Gallus gallus PLPP1, Lipid phosphate phosphohydrolase 1

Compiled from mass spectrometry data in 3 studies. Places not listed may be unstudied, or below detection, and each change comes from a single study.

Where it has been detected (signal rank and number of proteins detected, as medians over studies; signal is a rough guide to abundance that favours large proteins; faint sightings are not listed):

• midbrain [#2100 of 5800 (1 study)]
• liver [#2900 of 5300 (1 study)]

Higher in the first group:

• day 15 vs day 1 of chondrogenic culture [chondrogenic micromass cultures from chicken embryonic limb bud chondroprogenitor cells]: quantified only in Day 15 (n=3)
• day 6 vs day 1 of chondrogenic culture [chondrogenic micromass cultures from chicken embryonic limb bud chondroprogenitor cells]: quantified only in Day 6 (n=3)